**Os04g0560400, Putative alpha-L-fucosidase 1 in Oryza sativa [Q7XUR3]**

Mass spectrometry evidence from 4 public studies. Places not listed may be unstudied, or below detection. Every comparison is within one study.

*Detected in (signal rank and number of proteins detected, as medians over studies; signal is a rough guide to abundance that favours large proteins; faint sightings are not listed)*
  leaf (Oryza sativa with Magnaporthe oryzae); #730 of 2300 (1 study)
  leaf; #2000 of 6800 (4 studies, 1300 to 3500)
  seed; #3300 of 6000 (1 study)

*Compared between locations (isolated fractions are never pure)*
  Oryza sativa; seed vs leaf: 2.3x lower (n=3)